## ZMO0710 DUF2066 domain-containing protein, Zymomonas mobilis

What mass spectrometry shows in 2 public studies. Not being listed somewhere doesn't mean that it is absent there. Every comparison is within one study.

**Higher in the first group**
- Zymomonas mobilis ZM4 cells grown in rich medium with glucose; aerobic vs anaerobic growth, rich medium, stationary phase: 1.6x (n=3)

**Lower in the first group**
- Zymomonas mobilis ZM4 cultures grown anaerobically; 100% hydrolysate vs minimal medium: 2.3x (n=3)
- Zymomonas mobilis ZM4 cultures grown anaerobically; 0.15 M isobutanol vs untreated minimal medium: 1.5x (n=4)